Danio rerio ATP synthase subunit e, mitochondrial (atp5mea)

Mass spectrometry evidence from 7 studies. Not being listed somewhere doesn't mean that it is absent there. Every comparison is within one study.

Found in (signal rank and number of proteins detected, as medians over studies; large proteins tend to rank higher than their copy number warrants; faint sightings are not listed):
* liver | #510 of 5200 (1 study)
* telencephalon | #180 of 420 (2 studies, 67 to 300)
* medulla oblongata | #260 of 580 (1 study)
* tectum and habenula | #330 of 720 (1 study)
* sperm | #1100 of 4700 (1 study)
* heart atrium | #480 of 830 (1 study)
* eye | #1300 of 2700 (1 study)
* PAC2 cells | #2200 of 6400 (1 study)

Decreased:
* whole eyes of adult zebrafish | bbs1 knockout vs wild type | quantified only in wild type (n=4)